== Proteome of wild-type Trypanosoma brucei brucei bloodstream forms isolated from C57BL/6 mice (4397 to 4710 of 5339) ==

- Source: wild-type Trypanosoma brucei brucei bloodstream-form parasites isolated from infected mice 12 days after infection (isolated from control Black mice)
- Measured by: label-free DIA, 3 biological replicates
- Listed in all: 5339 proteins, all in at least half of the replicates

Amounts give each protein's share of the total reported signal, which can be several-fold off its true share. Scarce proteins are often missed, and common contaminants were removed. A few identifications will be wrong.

Gene	Protein	Matched species	Abundance (ppm)
Tb927.9.2310	zinc finger protein, FYVE/PHD-type, putative		6.3
Tb927.8.1480	RAVE protein 1 C terminal, putative		6.3
Tb927.9.14180	chaperone protein DnaJ, putative		6.3
Tb927.7.4410	hypothetical protein, conserved		6.3
Tb11.v5.0663	hypothetical protein, conserved		6.3
Tb927.3.5110	hypothetical protein, conserved		6.3
Tb927.3.5030	KU70 protein		6.3
Tb927.8.5320	hypothetical protein, conserved		6.3
Lap3	Cytosol aminopeptidase	Mus musculus	6.3
Tb927.10.5820	predicted RanGDP binding protein		6.3
Efemp1	EGF-containing fibulin-like extracellular matrix protein 1	Mus musculus	6.3
Tb927.1.4220	Ydr279p protein family (RNase H2 complex component), putative		6.3
Tb927.2.5900	hypothetical protein, conserved		6.3
Tb927.9.11070	E3 SUMO-protein ligase SIZ1		6.3
Tb11.0530	chrX additional, unordered contigs, epsilon tubulin		6.3
Tb927.7.330	Thioesterase-like superfamily, putative		6.3
Tb11.v5.0253	major facilitator superfamily, putative		6.2
Tb927.3.3020	actin-like protein, putative		6.2
Tb927.8.1460	EamA-like transporter family, putative		6.2
Tb11.v5.0574	Organic solute transport protein 1, putative		6.2
Tb927.4.3130	Component of motile flagella 18		6.2
Tb09.v4.0014	Uncharacterized protein	Trypanosoma brucei	6.2
Tb09.v4.0058	C-type lectin domain-containing protein	Trypanosoma brucei	6.2
Tb11.v5.0170	hypothetical protein, conserved		6.2
Tb927.10.4580	hypothetical protein, conserved		6.2
Tb927.10.7290	Flagellar Member 2		6.2
Tb927.10.2910	splicing factor PTSR1 interacting protein		6.2
Tb927.11.4940	AAA ATPase, putative		6.2
Tb927.8.3600	hypothetical protein, conserved		6.2
Tb927.7.1500	Cytosolic Fe-S cluster assembly factor CFD1, putative		6.2
Tb927.8.1260	Nucleolar protein 112		6.2
Tb927.8.2400	hypothetical protein, conserved		6.2
Tb927.11.5870	PHD finger/ GNAT domain protein 5		6.2
Tb927.9.13360	ubiquitin-protein ligase, putative		6.2
Tb927.8.2730	hypothetical protein, conserved		6.2
Tb927.9.4310	tricarboxylate carrier, putative		6.2
Tb927.11.20730	glycerophosphoryl diester phosphodiesterase, putative		6.2
Tb927.4.690	geranylgeranyl transferase type II beta subunit, putative		6.2
Tb927.11.2220	Mitoribosomal SSU assembly factor 17		6.2
Tb927.3.3880	hypothetical protein, conserved		6.2
Tb927.10.10120	hypothetical protein, conserved		6.1
Tb927.8.7820	cold shock domain-containing protein 1		6.1
Tb927.10.9760	alternative oxidase		6.1
Tb927.1.2990	kinetoplast ribosomal PPR-repeat containing protein 2	Trypanosoma brucei	6.1
Tb927.3.900	PUB domain containing protein, putative		6.1
Tb927.4.1700	CK1/TTBK protein kinase, putative		6.1
Xdh	Xanthine dehydrogenase/oxidase	Mus musculus	6.1
Tb11.v5.0730	pumillio RNA binding protein 4, putative		6.1
Tb927.10.12920	Flagellum attachment zone protein 18		6.1
Tb927.10.3630	THUMP domain-containing protein		6.1
Tb927.9.11250	predicted WD40 repeat protein		6.1
Tb927.9.6660	hypothetical protein, conserved		6.1
Tb927.8.6590	Outer mitochondrial membrane transport complex protein/Glutathione S-transferase, C-terminal domain containing protein, putative		6.1
Tb927.11.9850	hypothetical protein, conserved		6.1
Tb927.4.4090	hypothetical protein, conserved		6.1
Tb927.10.15190	Basal body protein		6.1
Tb927.11.11030	exosome-associated protein 4		6.1
Tb11.v5.0679	transporter, putative		6.1
Nccrp1	F-box only protein 50	Mus musculus	6.1
Tb927.11.210	hypothetical protein, conserved		6.1
Tb927.11.15490	Tb-291 membrane associated protein, putative		6.1
Tb927.11.11020	vacuolar protein sorting-associated protein VPS8, putative		6.1
Tb927.11.5070	GPI ethanolamine phosphate transferase 3, putative		6.1
Tb927.11.7620	MSP-A, putative		6
Tb927.2.5140	hypothetical protein, conserved		6
Tb927.3.4060	asparagine synthetase domain-containing protein 1		6
Tb927.11.5100	hypothetical protein, conserved		6
Tb927.6.3710	hypothetical protein, conserved		6
Tb927.7.5850	hypothetical protein, conserved		6
Tb927.8.5610	hypothetical protein, conserved		6
Tb927.7.3910	NADH dehydrogenase (ubiquinone) 1 beta subcomplex subunit, putative		6
Tb927.6.4200	LSU ribosomal protein, mitochondrial, putative		6
Tb927.10.9850	amino acid transporter, putative		6
Tb927.7.1770	Mini-chromosome maintenance complex-binding protein		6
Tb927.9.10670	bardet-biedl syndrome 1 protein		6
Tb927.11.1970	hypothetical protein, conserved		6
Tb927.1.560	WD domain, G-beta repeat, putative	Trypanosoma brucei	6
Tb927.11.3010	ribonuclease P		6
Tb927.2.4795	hypothetical protein		6
Tb927.11.5570	DNA replication licensing factor MCM5		6
Tb927.7.3060	Tripartite Attachment Complex Protein 42		6
Tb927.7.480	hypothetical protein, conserved		6
Tb927.8.2980	Bis(5'-adenosyl)-triphosphatase, putative		6
Tb927.2.5050	protein phosphatase 2C, putative		6
Ecm1	Extracellular matrix protein 1	Mus musculus	6
Tb11.v5.0965	ATP-dependent DEAH-box RNA helicase, putative		6
Tb927.9.6760	hypothetical protein, conserved		6
Tb927.11.9300	Domain of unknown function (DUF3342), putative		6
Tb927.8.840	hypothetical protein, conserved		5.9
Tb927.11.14050	hypothetical protein, conserved		5.9
Tb927.11.9480	tubulin binding cofactor c, putative		5.9
Vim	Vimentin	Mus musculus	5.9
Tb927.10.1260	aspartyl-tRNA synthetase, putative		5.9
Tb927.11.2190	MICOS complex subunit MIC10-2		5.9
Tb927.10.8770	disgorgin, putative		5.9
Tb927.8.8160	SUMO-interacting motif-containing protein		5.9
Tb927.11.16640	Uncharacterised protein family UPF0564, putative		5.9
Tb927.10.13820	Domain of unknown function (DUF4379), putative, Mitochondrial SSU ribosomal protein, putative		5.9
Tb927.10.13610	zinc-finger of a C2HC-type/Double zinc ribbon, putative		5.9
Tb927.2.5020	acyl-CoA oxidase, putative		5.9
Tb927.4.3830	hypothetical protein, conserved		5.9
Tb927.11.8370	Nucleus and spindle associated protein 1		5.9
Tb927.8.2760	50S ribosome-binding GTPase, putative		5.9
Tb927.5.1510	Mitochondrial SSU ribosomal protein, putative		5.9
Tb927.3.4890	ubiquinone biosynthesis protein COQ7 homolog, putative		5.9
Tb927.6.2450	Protein kinase B, putative		5.8
Tb927.4.2360	tetratricopeptide repeat, putative		5.8
Tb927.10.13300	Mitochondrial ribosomal protein S8		5.8
Tb927.10.14640	Rtf2 RING-finger, putative		5.8
Tb927.1.2770	Ubiquitin-like domain-containing protein	Trypanosoma brucei	5.8
Tb927.5.3620	kinetoplastid-specific dual specificity phosphatase, putative		5.8
Tb927.11.4720	hypothetical protein, conserved		5.8
Tb927.11.15770	WD40 repeat-containing protein		5.8
Tb927.7.5240	Flagellum attachment zone protein 21		5.8
Tb927.4.4980	ferredoxin B		5.8
Tb927.10.14020	hypothetical protein, conserved		5.8
Tb927.11.12600	ATP-dependent DNA helicase, putative		5.8
Tb927.11.15710	mediator of rna polymerase ii transcription subunit 1		5.8
Tb927.11.5110	hypothetical protein, conserved		5.8
Tb927.10.770	RF-1 domain containing protein, putative		5.7
Tb927.4.2750	hypothetical protein, conserved		5.7
Tb927.4.1160	hypothetical protein, conserved		5.7
Tb927.10.15830	SUMO-interacting motif-containing protein		5.7
Tb927.11.7030	Rad51, putative		5.7
Tb927.11.11930	SelR domain containing protein, putative		5.7
Tb927.11.16700	hypothetical protein, conserved		5.7
Tb927.11.9620	hypothetical protein, conserved		5.7
Tb927.6.1860	ribosome recycling factor, putative		5.7
Tb927.6.1130	hypothetical protein, conserved		5.7
Tb927.9.15240	ATP11 protein, putative		5.7
Tb927.4.5140	repressor of RNA polymerase III transcription MAF1		5.7
Tb927.9.4660	hypothetical protein, conserved		5.7
Tb927.10.7070	small nuclear RNA-activating protein		5.7
Tb927.3.5240	kinetoplast ribosomal PPR-repeat containing protein 8		5.7
Tb927.7.2960	Present in the outer mitochondrial membrane proteome 33		5.7
Tb927.9.6580	hypothetical protein, conserved		5.7
Tb927.4.3140	Ribosome maturation protein SDO1		5.7
Tb927.5.670	hypothetical protein, conserved		5.7
Tb927.11.2290	hypothetical protein, conserved		5.7
Tb927.9.3030	hypothetical protein, conserved		5.7
Tb927.10.11720	Zinc finger CW-type protein 1		5.7
Tb927.1.4420	ABC transporter, putative	Trypanosoma brucei	5.7
Tb927.10.2060	hypothetical protein, conserved		5.6
Tb927.11.4650	kinetoplast ribosomal PPR-repeat containing protein 13, Mitochondrial ribosomal protein L52		5.6
Tb927.6.4100	hypothetical protein, conserved		5.6
Tb927.3.5260	hypothetical protein, conserved		5.6
Tb927.11.4500	hypothetical protein, conserved		5.6
Tb927.9.9810	hypothetical protein, conserved		5.6
Tb927.11.10610	hypothetical protein, conserved		5.6
Tb927.5.2610	hypothetical protein, conserved		5.6
Tb927.3.3550	hypothetical protein, conserved		5.6
Tb927.7.870	hypothetical protein, conserved		5.6
Tb927.11.11630	LSU ribosomal protein, mitochondrial, putative		5.6
Tb927.10.12540	NADH-ubiquinone oxidoreductase complex I subunit, putative		5.6
Tb927.3.5400	serine/threonine protein kinase RIO1, putative		5.6
Tb927.10.13620	nadh-ubiquinone oxidoreductase 39 kda subunit		5.6
Tb927.4.4200	hypothetical protein, conserved		5.6
Tb927.9.1910	hypothetical protein, conserved		5.6
Tb927.3.1100	exonuclease, putative		5.6
Tb927.11.1540	isovaleryl-CoA dehydrogenase		5.5
Tb927.2.4530	hypothetical protein, conserved		5.5
Cst3	Cystatin-C	Mus musculus	5.5
Tb927.9.2630	hypothetical protein, conserved		5.5
Tb927.8.8270	hypothetical protein, conserved		5.5
Tb927.11.7590	Tripartite attachment complex associated protein 110		5.5
Tb927.5.3910	small nuclear RNA-activating protein		5.5
Tb927.11.5800	hypothetical protein, conserved		5.5
Tb927.8.3010	hook complex protein, conserved		5.5
Tb927.10.9040	hypothetical protein, conserved		5.5
Tb927.4.2910	hypothetical protein, conserved		5.5
Tb11.v5.0248	pre-mRNA splicing factor ATP-dependent RNA helicase, putative		5.5
Tb927.6.1550	Leucine-rich repeat, ribonuclease inhibitor subtype domain-containing protein		5.5
Tb927.6.1170	Aph-1 protein, putative		5.5
Tb927.6.3460	hypothetical protein, conserved		5.5
Tb927.7.3240	Mitochondrial SSU ribosomal protein, putative		5.5
Tb927.9.13770	proteasome complex subunit Rpn13 ubiquitin receptor, putative		5.5
Tb927.6.4040	mitochondrial ribosomal protein L28		5.5
Tb927.7.7260	kinesin, putative		5.5
Gsdma2/Gsdma	Gasdermin-A2	Mus musculus	5.5
Tb927.10.9750	ubiquitin-protein ligase, putative		5.4
Tb927.11.16550	Zinc finger protein, C3H1 type-like		5.4
Tb927.11.10410	Cornichon protein, putative		5.4
Tb927.3.4950	hypothetical protein, conserved		5.4
Tb927.8.6830	kinesin, putative		5.4
Tb927.6.2730	zinc finger protein, FYVE/PHD-type, putative		5.4
Tb927.10.12640	chaperone protein DnaJ, putative		5.4
Tb927.10.2630	Regulator of Vps4 activity in the MVB pathway, putative		5.4
Tb927.10.11730	zinc finger protein family member, putative		5.4
Tb927.8.5620	ubiquitin carboxyl-terminal hydrolase, putative		5.4
Tb927.11.12930	Mitoribosomal LSU assembly factor 2		5.4
Tb927.8.2960	Probable methyltransferase BTM2 homolog		5.4
Tb927.4.1440	probable rRNA maturation factor YbeY, putative		5.4
Tb927.7.6340	hypothetical protein, conserved		5.4
Tb927.1.1820	PIN domain-containing protein	Trypanosoma brucei	5.4
Tb927.4.2400	kelch domain-containing protein		5.4
Tb927.9.1560	DnaJ domain containing protein, putative		5.4
Tb927.5.730	hypothetical protein		5.4
Tb927.9.9730	Flagellar pocket protein FP45		5.3
Tb927.10.6480	hypothetical protein, conserved		5.3
Serpina7	Thyroxine-binding globulin	Mus musculus	5.3
Tb927.5.3360	mitochondrial ribosomal protein L2		5.3
Tb927.9.4290	hypothetical protein, conserved		5.3
Tb927.6.2080	Mitochondrial SSU ribosomal protein, putative		5.3
Mmp8	Neutrophil collagenase	Mus musculus	5.3
Tb11.v5.0187	hypothetical protein, conserved		5.3
Dnah1	Dynein axonemal heavy chain 1	Mus musculus	5.3
Tb927.9.7670	hypothetical protein, conserved		5.3
Tb927.8.6810	STE/STE11 serine/threonine-protein kinase, putative		5.3
Tb927.3.2260	Mitochondrial SSU ribosomal protein, putative		5.3
Tb927.10.1680	histone deacetylase 1		5.3
Tb927.10.11050	LSU ribosomal protein, mitochondrial, putative		5.3
Tb927.7.210	Proline dehydrogenase, mitochondrial		5.3
Tb927.7.2540	ubiquitin-protein ligase, putative, ubiquitin-conjugating enzyme E2, putative, ubiquitin carrier protein, putative		5.3
Tb927.5.1200	exosome complex component CSL4		5.3
Tb927.9.7250	hypothetical protein, conserved		5.3
Tb927.11.9830	LSU ribosomal protein, mitochondrial, putative		5.3
Tb927.5.2990	hypothetical protein, conserved		5.2
Tb927.3.730	hypothetical protein, conserved		5.2
Tb927.5.2810	hypothetical protein, conserved		5.2
Tb927.11.1010	chaperone protein DnaJ, putative		5.2
Tb927.4.3540	hypothetical protein, conserved		5.2
Tb927.11.15290	eRF1 methyltransferase catalytic subunit, putative		5.2
Tb927.8.6300	hypothetical protein, conserved		5.2
Tb927.10.640	arginine N-methyltransferase, type II		5.2
Tb927.3.4400	basal body component, putative		5.2
Tb927.11.12030	WD40 repeat-containing protein		5.2
Tb10.v4.0043	branched-chain alpha-keto acid dehydrogenase e1-beta subunit precursor, putative, chrX additional, unordered contigs		5.2
Tb927.11.10420	DNA-directed RNA polymerase I subunit, putative		5.2
Tb927.11.3540	hypothetical protein, conserved		5.2
Tb927.3.4150	PROPPIN domain-containing protein		5.2
Got1	Aspartate aminotransferase, cytoplasmic	Mus musculus	5.2
Tb927.3.2820	TFIIF-stimulated CTD phosphatase, putative		5.2
Tb927.8.4840	kinesin, putative		5.2
Tb927.10.7380	LSU ribosomal protein, mitochondrial, putative		5.2
Tb927.1.4010	primase 2	Trypanosoma brucei	5.2
Tb927.8.4830	u1 small nuclear ribonucleoprotein 70 kDa		5.2
Tb927.11.6280	pyruvate phosphate dikinase		5.1
Tb11.v5.0303	pdz domain containing protein, putative		5.1
Gpx1	Glutathione peroxidase 1	Mus musculus	5.1
Tb927.10.16070	Eukaryotic translation initiation factor 4E-2		5.1
Tb927.10.15160	hypothetical protein, conserved		5.1
Tb927.9.9310	Mitoribosomal SSU assembly factor 3		5.1
Tb927.10.14310	hypothetical protein, conserved		5.1
Tb11.v5.0647	hypothetical protein, conserved		5.1
Tb927.5.1920	coiled-coil domain-containing protein 13, putative		5.1
Tb927.8.3180	Protein of unknown function (DUF3250), putative		5.1
Tb927.11.1590	hypothetical protein, conserved		5.1
Tb11.v5.0426	Uncharacterized protein	Trypanosoma brucei	5.1
Tb927.7.5110	hypothetical protein, conserved		5.1
Tb927.11.7130	hypothetical protein, conserved		5.1
Tb927.11.3840	hypothetical protein, conserved		5.1
Tb07.11L3.100	SUMO-interacting motif-containing protein	Trypanosoma brucei	5.1
Tb927.6.1910	hypothetical protein, conserved		5.1
Tb927.10.6530	Dolichyl-P-Man:Man(5)GlcNAc(2)-PP-dolichyl alpha-1,3-mannosyltransferase		5.1
Tb927.11.12190	FHA domain containing protein, putative		5.1
Tb927.7.3280	Mitochondrial initiation factor 2		5.1
Tb927.1.3070	Uncharacterized protein	Trypanosoma brucei	5.1
Tb927.9.2100	hypothetical protein, conserved		5.1
Tb927.10.6590	hypothetical protein, conserved		5.1
Tb927.8.3460	Ring finger domain containing protein, putative		5.1
Tb927.10.5540	hypothetical protein, conserved		5.1
Tb927.3.2300	DNL zinc finger, putative		5
Tb927.8.3200	Rapamycin-insensitive companion of TOR2		5
Tb927.3.3910	DNA-directed RNA polymerase III subunit RPC6		5
Tb927.9.10140	Uncharacterised conserved protein, putative		5
Tb927.1.1330	Mitochondrial Editosome-like Complex TUTase	Trypanosoma brucei	5
Tb927.11.1240	hypothetical protein, conserved		5
Tb927.7.1070			5
Tb927.9.5630			5
Tb927.11.6560	Centriole protein POC11, putative		5
Tb927.6.2620	hypothetical protein, conserved		5
Tb927.7.2220	hypothetical protein, conserved		5
Pof1b	Protein POF1B	Mus musculus	5
Tb927.2.4970	UV radiation resistance protein and autophagy-related subunit 14, putative		5
Tb11.v5.0174	ribonuclease H1, putative		5
Tb927.4.2930	OsmC-like protein, putative		5
Tb927.9.3600	Galactoside alpha-(1,2)-fucosyltransferase 1		5
Tb927.7.7190	hypothetical protein, conserved		5
Tb927.4.2860	Vacuolar protein sorting associated protein 22, putative		5
Tb927.10.1310	Domain of unknown function (DUF4042), putative		5
Tb927.3.1580	hypothetical protein, conserved		4.9
Tb927.10.7540	VRR-NUC domain containing protein, putative		4.9
Tb927.8.4790	Putative snoRNA binding domain containing protein, putative		4.9
Tb927.4.530	hypothetical protein, conserved		4.9
Tb927.7.1640	Mitoribosomal LSU assembly factor 1		4.9
Tb927.10.15020	CMGC/DYRK protein kinase, putative		4.9
Tb927.8.6600	Glutathione S-transferase, C-terminal domain containing protein, putative		4.9
Tb927.5.3630	hypothetical protein, conserved		4.9
Tb927.10.5500	NADH-ubiquinone oxidoreductase complex I subunit, putative		4.9
Tb927.9.10970	Serine peptidase, Clan SC, Family S09X		4.9
Tb927.10.5600	hypothetical protein, conserved		4.9
Tb11.v5.0960	tRNA-dihydrouridine synthase 4, putative		4.8
Tb11.v5.0175	oligopeptidase B protein, putative		4.8
Tb927.10.2690	Trafficking protein Mon1, putative		4.8
Tb927.1.3820	ATP synthase subunit, putative	Trypanosoma brucei	4.8
Tb927.7.4620	mitoribosome receptor MBA1-like protein		4.8
Tb927.9.7800	hypothetical protein, conserved		4.8
Tb11.v5.0517	hypothetical protein, conserved		4.8
Tb927.11.8780	hypothetical protein, conserved		4.8
Tb11.v5.0269	histone acetyltransferase, putative		4.8
Tb927.3.2290	chaperone protein DnaJ, putative		4.8
Tb927.1.4470	Uncharacterized protein	Trypanosoma brucei	4.8
Tb927.11.960	ATPase, putative		4.8
Tb927.11.10710	WD40 repeat-containing protein		4.8
Tb927.4.4810	hypothetical protein, conserved		4.8
Tb927.2.2210	hypothetical protein, conserved		4.8
Tb927.11.6910	hypothetical protein, conserved		4.8
Tb927.1.3810	Uncharacterized protein	Trypanosoma brucei	4.8
Tb927.9.10150	hypothetical protein, conserved		4.8
Tb927.5.3520	queuine tRNA-ribosyltransferase, putative		4.8
Tb927.10.13380	Origin recognition complex subunit 4-like protein		4.8
Tb927.6.4930	thiosulfate sulfurtransferase, mitochondrial, putative		4.7
Tb927.9.14040	short-chain dehydrogenase, putative		4.7
Tb927.1.1610	Uncharacterized protein	Trypanosoma brucei	4.7